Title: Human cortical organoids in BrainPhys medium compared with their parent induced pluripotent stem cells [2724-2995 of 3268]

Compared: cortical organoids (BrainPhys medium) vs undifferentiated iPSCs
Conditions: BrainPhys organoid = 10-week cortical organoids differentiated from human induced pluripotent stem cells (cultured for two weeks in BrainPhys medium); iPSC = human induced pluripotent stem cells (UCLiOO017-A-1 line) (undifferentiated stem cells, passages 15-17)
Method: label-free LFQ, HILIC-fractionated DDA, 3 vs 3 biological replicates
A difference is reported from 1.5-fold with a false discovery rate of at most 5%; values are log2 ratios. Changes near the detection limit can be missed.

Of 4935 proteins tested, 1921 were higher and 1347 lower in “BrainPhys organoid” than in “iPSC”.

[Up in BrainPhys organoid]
gene	protein_id	name	log2_ratio	replicates_agreeing	q
CISD2	Q8N5K1	CDGSH iron-sulfur domain-containing protein 2	+1.0	3/3	0.01
CDK16	Q00536	Cyclin-dependent kinase 16	+1.0	3/3	0.007
HADH	Q16836	Hydroxyacyl-coenzyme A dehydrogenase, mitochondrial	+1.0	3/3	0.007
PREP	P48147	Prolyl endopeptidase	+1.0	3/3	0.002
JAM3	Q9BX67	Junctional adhesion molecule C	+1.0	3/3	0.03
NDUFS3	O75489	NADH dehydrogenase [ubiquinone] iron-sulfur protein 3, mitochondrial	+1.0	3/3	0.006
AKR1B1	P15121	Aldo-keto reductase family 1 member B1	+1.0	3/3	0.0009
SH3GLB1	Q9Y371	Endophilin-B1	+1.0	3/3	0.008
LPCAT3	Q6P1A2	Lysophospholipid acyltransferase 5	+1.0	3/3	0.04
TMEM245	Q9H330	Transmembrane protein 245	+1.0	3/3	0.05
COX15	Q7KZN9	Heme A synthase COX15	+0.9	3/3	0.02
CRBN	Q96SW2	Protein cereblon	+0.9	3/3	0.05
COMMD7	Q86VX2	COMM domain-containing protein 7	+0.9	3/3	0.03
ADH5	P11766	Alcohol dehydrogenase class-3	+0.9	3/3	0.003
AP3M1	Q9Y2T2	AP-3 complex subunit mu-1	+0.9	3/3	0.001
PBX1	P40424	Pre-B-cell leukemia transcription factor 1	+0.9	3/3	0.02
XXYLT1	Q8NBI6	Xyloside xylosyltransferase 1	+0.9	3/3	0.03
BCKDHA	P12694	2-oxoisovalerate dehydrogenase subunit alpha, mitochondrial	+0.9	3/3	0.005
EMC8	O43402	ER membrane protein complex subunit 8	+0.9	3/3	0.003
LRSAM1	Q6UWE0	E3 ubiquitin-protein ligase LRSAM1	+0.9	3/3	0.007
RPS10	A0A1W2PQS6		+0.9	3/3	0.008
ROCK2	O75116	Rho-associated protein kinase 2	+0.9	3/3	0.003
TXNL1	O43396	Thioredoxin-like protein 1	+0.9	3/3	0.002
PHPT1	Q9NRX4	14 kDa phosphohistidine phosphatase	+0.9	3/3	0.007
SNX3	O60493	Sorting nexin-3	+0.9	3/3	0.02
TRAPPC1	Q9Y5R8	Trafficking protein particle complex subunit 1	+0.9	3/3	0.01
OGT	O15294	UDP-N-acetylglucosamine--peptide N-acetylglucosaminyltransferase 110 kDa subunit	+0.9	3/3	0.004
FAM120B	Q96EK7	Constitutive coactivator of peroxisome proliferator-activated receptor gamma	+0.9	3/3	0.01
HEATR5B	Q9P2D3	HEAT repeat-containing protein 5B	+0.9	3/3	0.02
SLC37A4	O43826	Glucose-6-phosphate exchanger SLC37A4	+0.9	3/3	0.007
ANKMY2	Q8IV38	Ankyrin repeat and MYND domain-containing protein 2	+0.9	3/3	0.01
MAP2K4	P45985	Dual specificity mitogen-activated protein kinase kinase 4	+0.9	3/3	0.01
APOO	Q9BUR5	MICOS complex subunit MIC26	+0.9	3/3	0.03
ECI2	O75521	Enoyl-CoA delta isomerase 2	+0.9	3/3	0.005
UCHL1	P09936	Ubiquitin carboxyl-terminal hydrolase isozyme L1	+0.9	3/3	0.005
SPRYD4	Q8WW59	SPRY domain-containing protein 4	+0.9	3/3	0.03
NARS2	Q96I59	Asparaginyl-tRNA synthetase	+0.9	3/3	0.02
SACS	Q9NZJ4	Sacsin	+0.9	3/3	0.008
HMGCL	P35914	Hydroxymethylglutaryl-CoA lyase, mitochondrial	+0.9	3/3	0.04
REEP5	Q00765	Receptor expression-enhancing protein 5	+0.9	3/3	0.03
PPOX	P50336	Protoporphyrinogen oxidase	+0.9	3/3	0.01
DOCK9	Q9BZ29	Dedicator of cytokinesis protein 9	+0.9	3/3	0.02
NDUFB10	O96000	NADH dehydrogenase [ubiquinone] 1 beta subcomplex subunit 10	+0.9	3/3	0.009
NRM	Q8IXM6	Nurim	+0.9	3/3	0.05
BIN1	O00499	Myc box-dependent-interacting protein 1	+0.9	3/3	0.03
CUL5	Q93034	Cullin-5	+0.9	3/3	0.02
PSMC6	P62333	26S proteasome regulatory subunit 10B	+0.9	3/3	0.006
PGS1	Q32NB8	CDP-diacylglycerol--glycerol-3-phosphate 3-phosphatidyltransferase, mitochondrial	+0.9	3/3	0.01
ATG7	O95352	Ubiquitin-like modifier-activating enzyme ATG7	+0.9	3/3	0.01
AP3D1	O14617	AP-3 complex subunit delta-1	+0.9	3/3	0.005
ACOT7	O00154	Cytosolic acyl coenzyme A thioester hydrolase	+0.9	3/3	0.002
SNAP47	Q5SQN1	Synaptosomal-associated protein 47	+0.9	3/3	0.04
RFK	Q969G6	Riboflavin kinase	+0.9	3/3	0.01
ACADVL	P49748	Very long-chain specific acyl-CoA dehydrogenase, mitochondrial	+0.9	3/3	0.01
EMC3	Q9P0I2	ER membrane protein complex subunit 3	+0.9	3/3	0.02
CARS1	P49589	Cysteine--tRNA ligase, cytoplasmic	+0.9	3/3	0.003
BPNT1	O95861	3'(2'),5'-bisphosphate nucleotidase 1	+0.9	3/3	0.01
FARSA	Q9Y285	Phenylalanine--tRNA ligase alpha subunit	+0.9	3/3	0.002
IGFBP2	P18065	Insulin-like growth factor-binding protein 2	+0.9	3/3	0.03
AASDHPPT	Q9NRN7	L-aminoadipate-semialdehyde dehydrogenase-phosphopantetheinyl transferase	+0.9	3/3	0.009
ERC1	Q8IUD2	ELKS/Rab6-interacting/CAST family member 1	+0.9	3/3	0.02
VPS53	Q5VIR6	Vacuolar protein sorting-associated protein 53 homolog	+0.9	3/3	0.006
ATAD3A	Q9NVI7	ATPase family AAA domain-containing protein 3A	+0.9	3/3	0.002
TMEM192	Q8IY95	Transmembrane protein 192	+0.9	3/3	0.04
STAM2	O75886	Signal transducing adapter molecule 2	+0.9	3/3	0.02
AARS2	Q5JTZ9	Alanine--tRNA ligase, mitochondrial	+0.9	3/3	0.01
ARHGEF9	O43307	Rho guanine nucleotide exchange factor 9	+0.9	3/3	0.02
PARL	Q9H300	Presenilin-associated rhomboid-like protein, mitochondrial	+0.9	3/3	0.03
SLC30A7	Q8NEW0	Zinc transporter 7	+0.9	3/3	0.03
AGTPBP1	Q9UPW5	Cytosolic carboxypeptidase 1	+0.9	3/3	0.01
ASAP1	Q9ULH1	Arf-GAP with SH3 domain, ANK repeat and PH domain-containing protein 1	+0.9	3/3	0.01
ABI1	Q8IZP0	Abl interactor 1	+0.9	3/3	0.01
MRPS5	P82675	Small ribosomal subunit protein uS5m	+0.9	3/3	0.02
FYTTD1	Q96QD9	UAP56-interacting factor	+0.9	3/3	0.02
SUGP2	Q8IX01	SURP and G-patch domain-containing protein 2	+0.9	3/3	0.006
ALS2	Q96Q42	Alsin	+0.9	3/3	0.04
PYCR3	Q53H96	Pyrroline-5-carboxylate reductase 3	+0.9	3/3	0.02
OTUB1	Q96FW1	Ubiquitin thioesterase OTUB1	+0.8	3/3	0.001
DTD1	Q8TEA8	D-aminoacyl-tRNA deacylase 1	+0.8	3/3	0.02
PEX14	O75381	Peroxisomal membrane protein PEX14	+0.8	3/3	0.03
OSGEPL1	Q9H4B0	tRNA N6-adenosine threonylcarbamoyltransferase, mitochondrial	+0.8	3/3	0.03
TLN2	Q9Y4G6	Talin-2	+0.8	3/3	0.01
RABGAP1L	Q5R372	Rab GTPase-activating protein 1-like	+0.8	3/3	0.02
TMEM201	Q5SNT2	Transmembrane protein 201	+0.8	3/3	0.03
NDUFAF1	Q9Y375	Complex I intermediate-associated protein 30, mitochondrial	+0.8	3/3	0.03
TMEM43	Q9BTV4	Transmembrane protein 43	+0.8	3/3	0.03
AKR1A1	P14550	Aldo-keto reductase family 1 member A1	+0.8	3/3	0.009
PDE6D	O43924	Retinal rod rhodopsin-sensitive cGMP 3',5'-cyclic phosphodiesterase subunit delta	+0.8	3/3	0.04
CAP1	Q01518	Adenylyl cyclase-associated protein 1	+0.8	3/3	0.006
INPP5K	Q9BT40	Inositol polyphosphate 5-phosphatase K	+0.8	3/3	0.02
GOPC	Q9HD26	Golgi-associated PDZ and coiled-coil motif-containing protein	+0.8	3/3	0.01
SH3GL1	Q99961	Endophilin-A2	+0.8	3/3	0.006
METAP1	P53582	Methionine aminopeptidase 1	+0.8	3/3	0.03
TBC1D17	Q9HA65	TBC1 domain family member 17	+0.8	3/3	0.02
FER	P16591	Tyrosine-protein kinase Fer	+0.8	3/3	0.03
HMOX2	P30519	Heme oxygenase 2	+0.8	3/3	0.01
VPS33A	Q96AX1	Vacuolar protein sorting-associated protein 33A	+0.8	3/3	0.01
DTNA	Q9Y4J8	Dystrobrevin alpha	+0.8	3/3	0.02
CAMSAP1	Q5T5Y3	Calmodulin-regulated spectrin-associated protein 1	+0.8	3/3	0.007
IMPA1	P29218	Inositol monophosphatase 1	+0.8	3/3	0.02
NUDT16L1	Q9BRJ7	Tudor-interacting repair regulator protein	+0.8	3/3	0.04
TEX264	Q9Y6I9	Testis-expressed protein 264	+0.8	3/3	0.02
BPGM	P07738	Bisphosphoglycerate mutase	+0.8	3/3	0.03
ARMC1	Q9NVT9	Armadillo repeat-containing protein 1	+0.8	3/3	0.03
PRDX2	P32119	Peroxiredoxin-2	+0.8	3/3	0.02
HERC1	Q15751	Probable E3 ubiquitin-protein ligase HERC1	+0.8	3/3	0.03
NDUFA4	O00483	Cytochrome c oxidase subunit NDUFA4	+0.8	3/3	0.03
STUB1	Q9UNE7	E3 ubiquitin-protein ligase CHIP	+0.8	3/3	0.02
STARD10	Q9Y365	START domain-containing protein 10	+0.8	2/2	0.03
BCAT2	O15382	Branched-chain-amino-acid aminotransferase, mitochondrial	+0.8	3/3	0.05
MYO6	Q9UM54	Unconventional myosin-VI	+0.8	3/3	0.03
VAC14	Q08AM6	Protein VAC14 homolog	+0.8	3/3	0.008
SEC23A	Q15436	Protein transport protein Sec23A	+0.8	3/3	0.01
UBE3C	Q15386	Ubiquitin-protein ligase E3C	+0.8	3/3	0.02
SLC25A19	Q9HC21	Mitochondrial thiamine pyrophosphate carrier	+0.8	2/2	0.04
UBE2N/UBE2NL	P61088	Ubiquitin-conjugating enzyme E2 N	+0.8	3/3	0.006
DNPH1	O43598	5-hydroxymethyl-dUMP N-hydrolase	+0.8	3/3	0.03
NDUFA7	O95182	NADH dehydrogenase [ubiquinone] 1 alpha subcomplex subunit 7	+0.8	3/3	0.04
TOR1A	O14656	Torsin-1A	+0.8	3/3	0.03
COQ6	Q9Y2Z9	Ubiquinone biosynthesis monooxygenase COQ6, mitochondrial	+0.8	3/3	0.04
MARK2	Q7KZI7	Serine/threonine-protein kinase MARK2	+0.8	3/3	0.006
ARHGAP32	A7KAX9	Rho GTPase-activating protein 32	+0.8	3/3	0.02
ABI2	Q9NYB9	Abl interactor 2	+0.8	3/3	0.01
B4DLN1	B4DLN1	Mitochondrial dicarboxylate carrier	+0.8	3/3	0.02
PHB1	P35232	Prohibitin 1	+0.8	3/3	0.006
EPHX1	P07099	Epoxide hydrolase 1	+0.8	3/3	0.005
GNA13	Q14344	Guanine nucleotide-binding protein subunit alpha-13	+0.8	3/3	0.03
BLTP3A	Q6BDS2	Bridge-like lipid transfer protein family member 3A	+0.8	2/2	0.02
DDHD1	Q8NEL9	Phospholipase DDHD1	+0.8	3/3	0.02
DNAJC13	O75165	DnaJ homolog subfamily C member 13	+0.8	3/3	0.02
PPP6C	O00743	Serine/threonine-protein phosphatase 6 catalytic subunit	+0.8	3/3	0.02
SRPK2	P78362	SRSF protein kinase 2	+0.8	3/3	0.05
PGRMC2	O15173	Membrane-associated progesterone receptor component 2	+0.8	3/3	0.004
MAN2B1	O00754	Lysosomal alpha-mannosidase	+0.8	3/3	0.02
USP24	Q9UPU5	Ubiquitin carboxyl-terminal hydrolase 24	+0.8	3/3	0.007
RAB11B	Q15907	Ras-related protein Rab-11B	+0.8	3/3	0.002

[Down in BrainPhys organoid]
gene_name	protein_id	description	log2_ratio	replicates_agreeing	q
FOCAD	Q5VW36	Focadhesin	-1.1	3/3	0.01
MRTFB	Q9ULH7	Myocardin-related transcription factor B	-1.1	3/3	0.04
EIF2AK2	P19525	Interferon-induced, double-stranded RNA-activated protein kinase	-1.1	3/3	0.004
YEATS4	O95619	YEATS domain-containing protein 4	-1.1	3/3	0.007
HMGCS1	Q01581	Hydroxymethylglutaryl-CoA synthase, cytoplasmic	-1.1	3/3	0.003
USO1	O60763	General vesicular transport factor p115	-1.1	3/3	0.0009
APEH	P13798	Acylamino-acid-releasing enzyme	-1.1	3/3	0.0005
RBM15	Q96T37	RNA-binding protein 15	-1.1	3/3	0.006
SNRNP70	P08621	U1 small nuclear ribonucleoprotein 70 kDa	-1.1	3/3	0.0005
MED16	Q9Y2X0	Mediator of RNA polymerase II transcription subunit 16	-1.1	3/3	0.008
NUDT5	Q9UKK9	ADP-sugar pyrophosphatase	-1.1	3/3	0.02
CTTNBP2NL	Q9P2B4	CTTNBP2 N-terminal-like protein	-1.1	3/3	0.002
SCAF4	O95104	SR-related and CTD-associated factor 4	-1.1	2/2	0.01
MAGT1	Q9H0U3	Dolichyl-diphosphooligosaccharide--protein glycosyltransferase subunit MAGT1	-1.1	3/3	0.006
PPP6R3	Q5H9R7	Serine/threonine-protein phosphatase 6 regulatory subunit 3	-1.1	3/3	0.002
SF3B3	Q15393	Splicing factor 3B subunit 3	-1.1	3/3	0.0005
PHKA2	P46019	Phosphorylase b kinase regulatory subunit alpha, liver isoform	-1.1	3/3	0.01
MRPL49	Q13405	Large ribosomal subunit protein mL49	-1.1	3/3	0.009
C1orf198	Q9H425	Uncharacterized protein C1orf198	-1.1	3/3	0.01
EIF4H	Q15056	Eukaryotic translation initiation factor 4H	-1.1	3/3	0.01
NELFB	Q8WX92	Negative elongation factor B	-1.1	3/3	0.003
CORO2A	Q92828	Coronin-2A	-1.1	3/3	0.03
SNRPA	P09012	U1 small nuclear ribonucleoprotein A	-1.1	3/3	0.005
TRA2B	P62995	Transformer-2 protein homolog beta	-1.1	3/3	0.003
TRIP12	Q14669	E3 ubiquitin-protein ligase TRIP12	-1.1	3/3	0.001
DDRGK1	Q96HY6	DDRGK domain-containing protein 1	-1.1	3/3	0.01
U2AF2	P26368	Splicing factor U2AF 65 kDa subunit	-1.1	3/3	0.004
RBM42	Q9BTD8	RNA-binding protein 42	-1.1	2/2	0.02
CTU2	Q2VPK5	Cytoplasmic tRNA 2-thiolation protein 2	-1.1	2/2	0.02
CIAPIN1	Q6FI81	Anamorsin	-1.1	3/3	0.003
GPX1	P07203	Glutathione peroxidase 1	-1.1	3/3	0.006
IST1	P53990	IST1 homolog	-1.1	3/3	0.03
HSP90AB1	P08238	Heat shock protein HSP 90-beta	-1.1	3/3	0.0005
BTF3L4	Q96K17	Transcription factor BTF3 homolog 4	-1.1	3/3	0.002
CCS	O14618	Copper chaperone for superoxide dismutase	-1.1	3/3	0.008
GTF2B	Q00403	Transcription initiation factor IIB	-1.1	3/3	0.01
HDGFL2	Q7Z4V5	Hepatoma-derived growth factor-related protein 2	-1.1	3/3	0.002
A0A590UK80	A0A590UK80	Lethal(3)malignant brain tumor-like protein 1	-1.1	3/3	0.002
RFX1	P22670	MHC class II regulatory factor RFX1	-1.1	2/2	0.01
PDE4DIP	Q5VU43	Myomegalin	-1.1	2/2	0.03
LTN1	O94822	E3 ubiquitin-protein ligase listerin	-1.1	3/3	0.006
VPS13A	Q96RL7	Intermembrane lipid transfer protein VPS13A	-1.1	3/3	0.009
NUP155	O75694	Nuclear pore complex protein Nup155	-1.1	3/3	0.008
LACTB2	Q53H82	Endoribonuclease LACTB2	-1.1	3/3	0.008
CNPY3	Q9BT09	Protein canopy homolog 3	-1.1	2/2	0.02
RPL10	P27635	Large ribosomal subunit protein uL16	-1.1	3/3	0.003
DYM	Q7RTS9	Dymeclin	-1.1	3/3	0.01
EIF1	P41567	Eukaryotic translation initiation factor 1	-1.1	3/3	0.01
HIF1AN	Q9NWT6	Hypoxia-inducible factor 1-alpha inhibitor	-1.0	2/2	0.02
MIA2	Q96PC5	Melanoma inhibitory activity protein 2	-1.0	3/3	0.009
PFN1	P07737	Profilin-1	-1.0	3/3	0.009
RPL38	P63173	Large ribosomal subunit protein eL38	-1.0	3/3	0.002
PYCR1	P32322	Pyrroline-5-carboxylate reductase 1, mitochondrial	-1.0	3/3	0.003
PLEC	Q15149	Plectin	-1.0	3/3	0.02
NAMPT	P43490	Nicotinamide phosphoribosyltransferase	-1.0	3/3	0.008
NUDCD2	Q8WVJ2	NudC domain-containing protein 2	-1.0	3/3	0.01
THUMPD3	Q9BV44	tRNA (guanine(6)-N(2))-methyltransferase THUMP3	-1.0	3/3	0.04
STAG1	Q8WVM7	Cohesin subunit SA-1	-1.0	2/2	0.01
PBDC1	Q9BVG4	Protein PBDC1	-1.0	3/3	0.003
EIF3J	O75822	Eukaryotic translation initiation factor 3 subunit J	-1.0	3/3	0.004
NMD3	Q96D46	60S ribosomal export protein NMD3	-1.0	3/3	0.01
RPSA	P08865	Small ribosomal subunit protein uS2	-1.0	3/3	0.002
PABPC1	P11940	Polyadenylate-binding protein 1	-1.0	3/3	0.0006
TRMT112	Q9UI30	Multifunctional methyltransferase subunit TRM112-like protein	-1.0	3/3	0.006
UBE2L3	P68036	Ubiquitin-conjugating enzyme E2 L3	-1.0	3/3	0.001
ASCC1	Q8N9N2	Activating signal cointegrator 1 complex subunit 1	-1.0	3/3	0.005
CNOT2	Q9NZN8	CCR4-NOT transcription complex subunit 2	-1.0	3/3	0.003
INTS11	Q5TA45	Integrator complex subunit 11	-1.0	2/2	0.01
ARHGEF18	Q6ZSZ5	Rho guanine nucleotide exchange factor 18	-1.0	3/3	0.009
POLB	P06746	DNA polymerase beta	-1.0	2/2	0.01
EML4	Q9HC35	Echinoderm microtubule-associated protein-like 4	-1.0	3/3	0.003
AGFG1	P52594	Arf-GAP domain and FG repeat-containing protein 1	-1.0	3/3	0.03
HNRNPU	Q00839	Heterogeneous nuclear ribonucleoprotein U	-1.0	3/3	0.003
LMNB1	P20700	Lamin-B1	-1.0	3/3	0.002
GLMN	Q92990	Glomulin	-1.0	3/3	0.01
THOP1	P52888	Thimet oligopeptidase	-1.0	3/3	0.004
SCYL2	Q6P3W7	SCY1-like protein 2	-1.0	3/3	0.004
PUM1	Q14671	Pumilio homolog 1	-1.0	3/3	0.004
CIZ1	Q9ULV3	Cip1-interacting zinc finger protein	-1.0	2/2	0.04
PHF10	Q8WUB8	PHD finger protein 10	-1.0	2/2	0.03
ITGA7	Q13683	Integrin alpha-7	-1.0	2/2	0.04
NAP1L4	Q99733	Nucleosome assembly protein 1-like 4	-1.0	3/3	0.004
LAS1L	Q9Y4W2	Ribosomal biogenesis protein LAS1L	-1.0	3/3	0.007
PSMF1	Q92530	Proteasome inhibitor PI31 subunit	-1.0	3/3	0.04
OTUD6B	Q8N6M0	Deubiquitinase OTUD6B	-1.0	2/2	0.02
GSPT2	Q8IYD1	Eukaryotic peptide chain release factor GTP-binding subunit ERF3B	-1.0	3/3	0.03
ZFR	Q96KR1	Zinc finger RNA-binding protein	-1.0	3/3	0.007
IARS1	P41252	Isoleucine--tRNA ligase, cytoplasmic	-1.0	3/3	0.0005
IVNS1ABP	Q9Y6Y0	Influenza virus NS1A-binding protein	-1.0	2/2	0.04
NSFL1C	Q9UNZ2	NSFL1 cofactor p47	-1.0	3/3	0.003
GTF2E1	P29083	General transcription factor IIE subunit 1	-1.0	2/2	0.03
RPS8	P62241	Small ribosomal subunit protein eS8	-1.0	3/3	0.003
UBQLN1	Q9UMX0	Ubiquilin-1	-1.0	3/3	0.02
PYCR2	Q96C36	Pyrroline-5-carboxylate reductase 2	-1.0	3/3	0.02
RPS7	P62081	Small ribosomal subunit protein eS7	-1.0	3/3	0.02
EIF4A1	P60842	Eukaryotic initiation factor 4A-I	-1.0	3/3	0.0008
GMDS	O60547	GDP-mannose 4,6 dehydratase	-1.0	3/3	0.005
TWF2	Q6IBS0	Twinfilin-2	-1.0	3/3	0.003
BCAS2	O75934	Pre-mRNA-splicing factor SPF27	-1.0	3/3	0.006
PDIA6	Q15084	Protein disulfide-isomerase A6	-1.0	3/3	0.001
ARFGAP3	Q9NP61	ADP-ribosylation factor GTPase-activating protein 3	-1.0	3/3	0.01
ZCCHC3	Q9NUD5	Zinc finger CCHC domain-containing protein 3	-1.0	3/3	0.007
IMPDH2	P12268	Inosine-5'-monophosphate dehydrogenase 2	-1.0	3/3	0.008
GBF1	Q92538	Golgi-specific brefeldin A-resistance guanine nucleotide exchange factor 1	-1.0	3/3	0.005
TALDO1	P37837	Transaldolase	-1.0	3/3	0.003
SPAG9	O60271	C-Jun-amino-terminal kinase-interacting protein 4	-1.0	3/3	0.007
PRPF4	O43172	U4/U6 small nuclear ribonucleoprotein Prp4	-1.0	3/3	0.003
TIAL1	Q01085	Nucleolysin TIAR	-1.0	3/3	0.002
GSTP1	P09211	Glutathione S-transferase P	-0.9	2/2	0.02
CHAC2	Q8WUX2	Glutathione-specific gamma-glutamylcyclotransferase 2	-0.9	2/2	0.05
SRRM1	Q8IYB3	Serine/arginine repetitive matrix protein 1	-0.9	3/3	0.03
DDX19A	Q9NUU7	ATP-dependent RNA helicase DDX19A	-0.9	3/3	0.008
DDX23	Q9BUQ8	Probable ATP-dependent RNA helicase DDX23	-0.9	3/3	0.003
PPP1R12A	O14974	Protein phosphatase 1 regulatory subunit 12A	-0.9	3/3	0.02
DDX17	Q92841	Probable ATP-dependent RNA helicase DDX17	-0.9	3/3	0.003
ENO1	P06733	Alpha-enolase	-0.9	3/3	0.003
VPS37A	Q8NEZ2	Vacuolar protein sorting-associated protein 37A	-0.9	3/3	0.03
NOP58	Q9Y2X3	Nucleolar protein 58	-0.9	3/3	0.005
SUCLG2	Q96I99	Succinate--CoA ligase [GDP-forming] subunit beta, mitochondrial	-0.9	3/3	0.007
SET	Q01105	Protein SET	-0.9	3/3	0.002
NUMB	P49757	Protein numb homolog	-0.9	3/3	0.03
POLRMT	O00411	DNA-directed RNA polymerase, mitochondrial	-0.9	3/3	0.04
VEZF1	Q14119	Vascular endothelial zinc finger 1	-0.9	2/2	0.02
DIAPH2	O60879	Protein diaphanous homolog 2	-0.9	3/3	0.04
IKBIP	Q70UQ0	Inhibitor of nuclear factor kappa-B kinase-interacting protein	-0.9	3/3	0.02
TAX1BP1	Q86VP1	Tax1-binding protein 1	-0.9	3/3	0.01
WFS1	O76024	Wolframin	-0.9	3/3	0.02
PTPN2	P17706	Tyrosine-protein phosphatase non-receptor type 2	-0.9	2/2	0.04
COLGALT1	Q8NBJ5	Procollagen galactosyltransferase 1	-0.9	3/3	0.01
SHPK	Q9UHJ6	Sedoheptulokinase	-0.9	3/3	0.002
STXBP3	O00186	Syntaxin-binding protein 3	-0.9	3/3	0.02
RPS5	P46782	Small ribosomal subunit protein uS7	-0.9	3/3	0.03
MPG	P29372	DNA-3-methyladenine glycosylase	-0.9	2/2	0.04
HNRNPF	P52597	Heterogeneous nuclear ribonucleoprotein F	-0.9	3/3	0.002
ISYNA1	Q9NPH2	Inositol-3-phosphate synthase 1	-0.9	3/3	0.03
RBM15B	Q8NDT2	Putative RNA-binding protein 15B	-0.9	3/3	0.02